Title: kars1.S, Lysine--tRNA ligase in Xenopus laevis

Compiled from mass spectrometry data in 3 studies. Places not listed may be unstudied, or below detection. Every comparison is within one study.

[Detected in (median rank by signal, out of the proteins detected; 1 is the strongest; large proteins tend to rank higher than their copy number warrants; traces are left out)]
animal cap blastomeres — #440 of 740 (1 study)
oocytes — #1600 of 5100 (1 study)

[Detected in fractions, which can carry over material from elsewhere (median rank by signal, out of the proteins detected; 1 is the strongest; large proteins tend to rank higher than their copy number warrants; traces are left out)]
egg extract, sucrose gradient fraction — #570 of 2000 (1 study)